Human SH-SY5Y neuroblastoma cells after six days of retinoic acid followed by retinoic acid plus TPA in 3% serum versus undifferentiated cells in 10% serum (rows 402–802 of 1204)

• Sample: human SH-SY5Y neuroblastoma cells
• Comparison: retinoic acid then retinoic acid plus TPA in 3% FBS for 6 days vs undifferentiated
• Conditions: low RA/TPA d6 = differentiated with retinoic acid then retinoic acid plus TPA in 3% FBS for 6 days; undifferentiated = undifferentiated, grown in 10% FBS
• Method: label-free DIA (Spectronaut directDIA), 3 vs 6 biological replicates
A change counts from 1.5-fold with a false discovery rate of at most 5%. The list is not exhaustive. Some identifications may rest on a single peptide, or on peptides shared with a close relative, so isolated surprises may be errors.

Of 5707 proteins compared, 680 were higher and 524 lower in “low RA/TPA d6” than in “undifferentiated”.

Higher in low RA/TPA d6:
• OSTM1	2.6×, 3/3 agree
• TMEM126A	2.6×, 3/3 agree
• AUH	2.6×, 3/3 agree
• CRAT	2.6×, 3/3 agree
• RNASET2	2.5×, 3/3 agree
• PTGR1	2.5×, 3/3 agree
• RUSF1	2.5×, 3/3 agree
• NUBPL	2.5×, 3/3 agree
• PNPLA8	2.5×, 3/3 agree
• NIT1	2.5×, 3/3 agree
• ABCB1	2.5×, 3/3 agree
• CBR3	2.5×, 3/3 agree
• CD99	2.5×, 3/3 agree
• TUBAL3	2.5×, 3/3 agree
• NUCB2	2.5×, 3/3 agree
• FAM210A	2.5×, 3/3 agree
• HEXA	2.5×, 3/3 agree
• DNAJC10	2.5×, 3/3 agree
• GNAS	2.5×, 3/3 agree
• CLCN6	2.5×, 3/3 agree
• METTL15	2.5×, 3/3 agree
• GNG7	2.4×, 3/3 agree
• PLCH1	2.4×, 3/3 agree
• ZNHIT2	2.4×, 3/3 agree
• SLC27A3	2.4×, 3/3 agree
• PSD3	2.4×, 3/3 agree
• ISYNA1	2.4×, 3/3 agree
• GBA2	2.4×, 3/3 agree
• PIK3R2	2.4×, 3/3 agree
• FUCA2	2.4×, 3/3 agree
• RIMBP2	2.4×, 3/3 agree
• CCDC92	2.4×, 3/3 agree
• GGH	2.4×, 3/3 agree
• SYT1	2.4×, 3/3 agree
• GALE	2.4×, 3/3 agree
• PRAF2	2.4×, 3/3 agree
• LDLR	2.4×, 3/3 agree
• SEL1L	2.4×, 3/3 agree
• CNTNAP1	2.4×, 3/3 agree
• FUCA1	2.3×, 3/3 agree
• NAGLU	2.3×, 3/3 agree
• DHCR7	2.3×, 3/3 agree
• IRF3	2.3×, 3/3 agree
• SLC25A1	2.3×, 3/3 agree
• SYT11	2.3×, 3/3 agree
• SNCA	2.3×, 3/3 agree
• TPP1	2.3×, 3/3 agree
• CAMSAP3	2.3×, 3/3 agree
• AGTPBP1	2.3×, 3/3 agree
• PACS1	2.3×, 3/3 agree
• CLYBL	2.3×, 3/3 agree
• DBH	2.3×, 3/3 agree
• EMC7	2.3×, 3/3 agree
• PCSK1N	2.3×, 3/3 agree
• CACNA2D2	2.3×, 3/3 agree
• UBE2L6	2.3×, 3/3 agree
• ERLEC1	2.3×, 3/3 agree
• CCDC82	2.3×, 3/3 agree
• MAP1LC3A	2.3×, 3/3 agree
• ANKMY2	2.3×, 3/3 agree
• RHOT1	2.3×, 3/3 agree
• ASMTL	2.3×, 3/3 agree
• ROMO1	2.3×, 3/3 agree
• MANF	2.3×, 3/3 agree
• OCIAD2	2.3×, 3/3 agree
• ITGAV	2.3×, 3/3 agree
• SLC39A6	2.3×, 3/3 agree
• GRN	2.3×, 3/3 agree
• ABHD5	2.3×, 3/3 agree
• DNAJC19	2.3×, 3/3 agree
• NDUFC2	2.3×, 3/3 agree
• NME6	2.3×, 3/3 agree
• HID1	2.3×, 3/3 agree
• RBP1	2.3×, 3/3 agree
• CERT1	2.2×, 3/3 agree
• CBR4	2.2×, 3/3 agree
• STBD1	2.2×, 3/3 agree
• POFUT2	2.2×, 3/3 agree
• CISD1	2.2×, 3/3 agree
• SPATS2L	2.2×, 3/3 agree
• CCS	2.2×, 3/3 agree
• PARS2	2.2×, 3/3 agree
• RFTN1	2.2×, 3/3 agree
• FDXR	2.2×, 3/3 agree
• MOGS	2.2×, 3/3 agree
• HSPA5	2.2×, 3/3 agree
• NDUFA12	2.2×, 3/3 agree
• MANBA	2.2×, 3/3 agree
• HAGH	2.2×, 3/3 agree
• PPIB	2.2×, 3/3 agree
• PPP2R5B	2.2×, 3/3 agree
• MYDGF	2.2×, 3/3 agree
• S100A6	2.2×, 3/3 agree
• STX16	2.2×, 3/3 agree
• CYFIP2	2.2×, 3/3 agree
• HYOU1	2.2×, 3/3 agree
• MTFP1	2.2×, 3/3 agree
• XPNPEP3	2.2×, 3/3 agree
• DIAPH1	2.2×, 3/3 agree
• SPRY4	2.2×, 3/3 agree
• PCCA	2.2×, 3/3 agree
• HSD17B8	2.2×, 3/3 agree
• PGK2	2.2×, 3/3 agree
• SYNGR3	2.2×, 3/3 agree
• STRA6	2.2×, 3/3 agree
• TBL2	2.2×, 3/3 agree
• LRPAP1	2.1×, 3/3 agree
• FKBP2	2.1×, 3/3 agree
• H6PD	2.1×, 3/3 agree
• GSN	2.1×, 3/3 agree
• SEPTIN6	2.1×, 3/3 agree
• MAPT	2.1×, 3/3 agree
• CTSL	2.1×, 3/3 agree
• SPCS3	2.1×, 3/3 agree
• CHP1	2.1×, 3/3 agree
• MAP6	2.1×, 3/3 agree
• RTN1	2.1×, 3/3 agree
• GCFC2	2.1×, 3/3 agree
• AP1G2	2.1×, 3/3 agree
• SFXN3	2.1×, 3/3 agree
• SH3BGRL3	2.1×, 3/3 agree
• CTDNEP1	2.1×, 3/3 agree
• KBTBD11	2.1×, 3/3 agree
• ALDH5A1	2.1×, 3/3 agree
• SGSH	2.1×, 3/3 agree
• VAT1L	2.1×, 3/3 agree
• DNAJB11	2.1×, 3/3 agree
• APMAP	2.1×, 3/3 agree
• ITGB1	2.1×, 3/3 agree
• BPGM	2.1×, 3/3 agree
• GLUL	2.1×, 3/3 agree
• ABHD11	2.1×, 3/3 agree
• PRKD3	2.1×, 3/3 agree
• ASAP2	2.1×, 3/3 agree
• ANXA11	2.1×, 3/3 agree
• ALK	2.1×, 3/3 agree
• OPA3	2.1×, 3/3 agree
• SLC25A5	2.1×, 3/3 agree
• PPIC	2.1×, 3/3 agree
• TAPBP	2.1×, 3/3 agree
• RALGAPB	2.1×, 3/3 agree
• APOO	2.1×, 3/3 agree
• PCYOX1L	2.1×, 3/3 agree
• NCLN	2.1×, 3/3 agree
• ANK2	2.1×, 3/3 agree
• VAT1	2.1×, 3/3 agree
• ARSK	2×, 3/3 agree
• DUSP23	2×, 3/3 agree
• ARL6	2×, 3/3 agree
• UBXN4	2×, 3/3 agree
• PAFAH2	2×, 3/3 agree
• MVD	2×, 3/3 agree
• SLC12A4	2×, 3/3 agree
• TGIF2LX	2×, 3/3 agree
• GALC	2×, 3/3 agree
• TMED2	2×, 3/3 agree
• RIPOR1	2×, 3/3 agree
• PIGT	2×, 3/3 agree
• SCRN2	2×, 3/3 agree
• NDUFA11	2×, 3/3 agree
• CRABP1	2×, 3/3 agree
• STX6	2×, 3/3 agree
• TMED3	2×, 3/3 agree
• TPPP3	2×, 3/3 agree
• PRORP	2×, 3/3 agree
• ADAMTS1	2×, 3/3 agree
• CMAS	2×, 3/3 agree
• IDH3G	2×, 3/3 agree
• SHTN1	2×, 3/3 agree
• DPP7	2×, 3/3 agree
• AMT	2×, 3/3 agree
• IKBIP	2×, 3/3 agree
• DCLK1	2×, 3/3 agree
• ERLIN1	2×, 3/3 agree
• HLA-A	2×, 3/3 agree
• CALR	2×, 3/3 agree
• VPS37C	2×, 3/3 agree
• ERP44	2×, 3/3 agree
• CCDC127	2×, 3/3 agree
• CD2AP	2×, 3/3 agree
• ELAVL2	2×, 3/3 agree
• PCYOX1	2×, 3/3 agree
• NAXD	2×, 3/3 agree
• SLC25A24	2×, 3/3 agree
• PXDN	2×, 3/3 agree
• AMDHD2	2×, 3/3 agree
• ARL10	2×, 3/3 agree
• TIMMDC1	2×, 3/3 agree
• ENO2	1.9×, 3/3 agree
• ATP6V1G2	1.9×, 3/3 agree
• SLC25A6	1.9×, 3/3 agree
• FAM169A	1.9×, 3/3 agree
• AK4	1.9×, 3/3 agree
• SLC25A20	1.9×, 3/3 agree
• PPOX	1.9×, 3/3 agree
• PRKACB	1.9×, 3/3 agree
• PDIA3	1.9×, 3/3 agree
• HEBP1	1.9×, 3/3 agree
• CLIP2	1.9×, 3/3 agree
• FSD1L	1.9×, 3/3 agree

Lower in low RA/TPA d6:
• SRM	1.9×, 3/3 agree
• THG1L	1.9×, 3/3 agree
• CLUH	1.9×, 3/3 agree
• PPFIBP1	1.9×, 3/3 agree
• DDX56	1.9×, 3/3 agree
• PUM3	1.9×, 3/3 agree
• ORC6	1.9×, 3/3 agree
• RPS16	1.9×, 3/3 agree
• POLA1	1.9×, 3/3 agree
• DDR2	1.9×, 3/3 agree
• DCAF16	1.9×, 3/3 agree
• UBE2A	1.9×, 3/3 agree
• NSD2	1.9×, 3/3 agree
• MPHOSPH10	1.9×, 3/3 agree
• ESS2	1.9×, 3/3 agree
• GHITM	1.9×, 3/3 agree
• RPL27	1.9×, 3/3 agree
• RPS13	1.9×, 3/3 agree
• DDX20	1.9×, 3/3 agree
• SLC16A1	1.9×, 3/3 agree
• EPB41	1.9×, 3/3 agree
• LRRC58	1.9×, 3/3 agree
• METTL2B	1.9×, 3/3 agree
• MYBBP1A	1.9×, 3/3 agree
• C9orf78	1.9×, 3/3 agree
• RASA4	1.8×, 3/3 agree
• PBK	1.8×, 3/3 agree
• RPL8	1.8×, 3/3 agree
• KNOP1	1.8×, 3/3 agree
• C5orf22	1.8×, 3/3 agree
• SLC7A1	1.8×, 3/3 agree
• WDR75	1.8×, 3/3 agree
• BTF3	1.8×, 3/3 agree
• PUS7	1.8×, 3/3 agree
• POLR1B	1.8×, 3/3 agree
• SLC3A2	1.8×, 3/3 agree
• EED	1.8×, 3/3 agree
• WDR12	1.8×, 3/3 agree
• PPAT	1.8×, 3/3 agree
• TSR1	1.8×, 3/3 agree
• PAK1IP1	1.8×, 3/3 agree
• UBE2R2	1.8×, 3/3 agree
• DCHS1	1.8×, 3/3 agree
• DDX27	1.8×, 3/3 agree
• ADSS2	1.8×, 3/3 agree
• TSEN15	1.8×, 3/3 agree
• NACA	1.8×, 3/3 agree
• CNBP	1.8×, 3/3 agree
• MBD3	1.8×, 3/3 agree
• NCAPG	1.8×, 3/3 agree
• NCAPD2	1.8×, 3/3 agree
• RRS1	1.8×, 3/3 agree
• MAGED1	1.8×, 3/3 agree
• ZNF598	1.8×, 3/3 agree
• SNAP23	1.8×, 3/3 agree
• TLE1	1.8×, 3/3 agree
• RPL19	1.8×, 3/3 agree
• ATRN	1.8×, 3/3 agree
• ATAD2	1.8×, 3/3 agree
• PBX2	1.8×, 3/3 agree
• RPL26	1.8×, 3/3 agree
• ABCF2	1.8×, 3/3 agree
• TSPAN6	1.8×, 3/3 agree
• ATAD2B	1.8×, 3/3 agree
• MAT2A	1.8×, 3/3 agree
• IPO4	1.8×, 3/3 agree
• NOP14	1.8×, 3/3 agree
• DCTPP1	1.8×, 3/3 agree
• NUP50	1.8×, 3/3 agree
• RPL34	1.8×, 3/3 agree
• NACC1	1.8×, 3/3 agree
• DNMT1	1.8×, 3/3 agree
• GAR1	1.8×, 3/3 agree
• PSME3	1.8×, 3/3 agree
• MAD2L1	1.8×, 3/3 agree
• TBC1D4	1.8×, 3/3 agree
• ABLIM1	1.8×, 3/3 agree
• GATA2	1.8×, 3/3 agree
• UTP25	1.8×, 3/3 agree
• UBE2C	1.8×, 3/3 agree
• HECTD1	1.8×, 3/3 agree
• RRP9	1.8×, 3/3 agree
• CHTOP	1.8×, 3/3 agree
• ZNF830	1.8×, 3/3 agree
• TATDN1	1.8×, 3/3 agree
• RTF1	1.8×, 3/3 agree
• RPS4X	1.8×, 3/3 agree
• CIP2A	1.8×, 3/3 agree
• ZNF326	1.8×, 3/3 agree
• ARG1	1.8×, 3/3 agree
• RPS19	1.8×, 3/3 agree
• DHFR	1.7×, 3/3 agree
• RPL36	1.7×, 3/3 agree
• EIF4B	1.7×, 3/3 agree
• NGDN	1.7×, 3/3 agree
• RPL18A	1.7×, 3/3 agree
• SRSF6	1.7×, 3/3 agree
• TMPO	1.7×, 3/3 agree
• JTB	1.7×, 3/3 agree
• RPS25	1.7×, 3/3 agree
• PTPRS	1.7×, 3/3 agree
• MTHFD1	1.7×, 3/3 agree
• KCTD1	1.7×, 3/3 agree
• RAD51C	1.7×, 3/3 agree
• FTSJ3	1.7×, 3/3 agree
• GPC6	1.7×, 3/3 agree
• SLC7A5	1.7×, 3/3 agree
• EHMT2	1.7×, 3/3 agree
• ADI1	1.7×, 3/3 agree
• CHAF1B	1.7×, 3/3 agree
• RPS17	1.7×, 3/3 agree
• PRMT1	1.7×, 3/3 agree
• SEPTIN10	1.7×, 3/3 agree
• DIDO1	1.7×, 3/3 agree
• PTPRB	1.7×, 3/3 agree
• GNL3	1.7×, 3/3 agree
• TRMT112	1.7×, 3/3 agree
• YARS1	1.7×, 3/3 agree
• RPS11	1.7×, 3/3 agree
• FNBP4	1.7×, 3/3 agree
• SGF29	1.7×, 3/3 agree
• RPL28	1.7×, 3/3 agree
• NLE1	1.7×, 3/3 agree
• TRIM27	1.7×, 3/3 agree
• RBM28	1.7×, 3/3 agree
• C1orf198	1.7×, 3/3 agree
• RPL15	1.7×, 3/3 agree
• WDR45B	1.7×, 3/3 agree
• RIBC2	1.7×, 3/3 agree
• RPS28	1.7×, 3/3 agree
• PTBP2	1.7×, 3/3 agree
• LMO7	1.7×, 3/3 agree
• HIRA	1.7×, 3/3 agree
• RPL36A	1.7×, 3/3 agree
• RPL6	1.7×, 3/3 agree
• POLR3K	1.7×, 3/3 agree
• MTR	1.7×, 3/3 agree
• IRF2BP2	1.7×, 3/3 agree
• POLR1A	1.7×, 3/3 agree
• FBL	1.7×, 3/3 agree
• RPL21	1.7×, 3/3 agree
• TBL3	1.7×, 3/3 agree
• RPL39/RPL39P5	1.7×, 3/3 agree
• TWIST1	1.7×, 3/3 agree
• NOL11	1.7×, 3/3 agree
• RPS29	1.7×, 3/3 agree
• NOC3L	1.7×, 3/3 agree
• GATAD2A	1.7×, 3/3 agree
• RPL18	1.7×, 3/3 agree
• ALYREF	1.7×, 3/3 agree
• G3BP1	1.7×, 3/3 agree
• METTL13	1.7×, 3/3 agree
• URGCP	1.7×, 3/3 agree
• UBAP2L	1.7×, 3/3 agree
• SIRT1	1.7×, 3/3 agree
• RPS7	1.7×, 3/3 agree
• NAP1L1	1.7×, 3/3 agree
• CAD	1.7×, 3/3 agree
• USP13	1.7×, 3/3 agree
• DNAJC2	1.7×, 3/3 agree
• PCNA	1.7×, 3/3 agree
• WDHD1	1.7×, 3/3 agree
• GSPT2	1.7×, 3/3 agree
• RPS8	1.7×, 3/3 agree
• H2AC21	1.7×, 3/3 agree
• AASDHPPT	1.7×, 3/3 agree
• VIM	1.7×, 3/3 agree
• CDC42EP4	1.7×, 3/3 agree
• RBMX	1.7×, 3/3 agree
• RPL29	1.7×, 3/3 agree
• RPS6	1.7×, 3/3 agree
• FBXO30	1.7×, 3/3 agree
• PWP2	1.7×, 3/3 agree
• SLC2A1	1.7×, 3/3 agree
• TTC27	1.6×, 3/3 agree
• RPL13	1.6×, 3/3 agree
• KPTN	1.6×, 3/3 agree
• WDR43	1.6×, 3/3 agree
• SUPT6H	1.6×, 3/3 agree
• AGPS	1.6×, 3/3 agree
• GNG5	1.6×, 3/3 agree
• VSNL1	1.6×, 3/3 agree
• RWDD4	1.6×, 3/3 agree
• RANBP1	1.6×, 3/3 agree
• GEMIN5	1.6×, 3/3 agree
• RPL35A	1.6×, 3/3 agree
• EMG1	1.6×, 3/3 agree
• JADE1	1.6×, 3/3 agree
• CAPRIN1	1.6×, 3/3 agree
• KPNA2	1.6×, 3/3 agree
• NEFM	1.6×, 3/3 agree
• TRIP13	1.6×, 3/3 agree
• RPS23	1.6×, 3/3 agree
• ACTA2	1.6×, 3/3 agree
• RPS18	1.6×, 3/3 agree
• RPL22	1.6×, 3/3 agree
• MKRN2	1.6×, 3/3 agree
• RPL3	1.6×, 3/3 agree
• LARP4	1.6×, 3/3 agree
• CHURC1	1.6×, 3/3 agree
• RPL7	1.6×, 3/3 agree